Fjoh_2360 Peptidase family M61 domain protein in Flavobacterium johnsoniae

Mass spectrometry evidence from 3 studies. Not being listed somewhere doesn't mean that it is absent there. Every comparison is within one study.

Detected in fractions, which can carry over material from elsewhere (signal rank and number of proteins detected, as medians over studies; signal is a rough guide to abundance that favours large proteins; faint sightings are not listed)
• cultured cells, membranes: rank 88 of 1700 (2 studies, 85 to 92)
• cultured cells, outer membrane: rank 140 of 1800 (1 study)
• cultured cells, soluble fraction: rank 380 of 2400 (1 study)